**RPT5 (Proteasome regulatory particle base subunit), Candida albicans**

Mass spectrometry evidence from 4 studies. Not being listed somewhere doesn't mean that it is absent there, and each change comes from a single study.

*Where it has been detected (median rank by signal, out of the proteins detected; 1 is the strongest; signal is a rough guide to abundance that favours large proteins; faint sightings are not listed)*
• cultured cells: no. 630 of 3600 (3 studies, 570 to 920)
• bone marrow-derived macrophages (Mus musculus with Candida albicans): no. 2300 of 9300 (1 study)

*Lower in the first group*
• Spider medium vs YNB minimal medium [Candida albicans SC5314 cells]: 1.5-fold (n=4)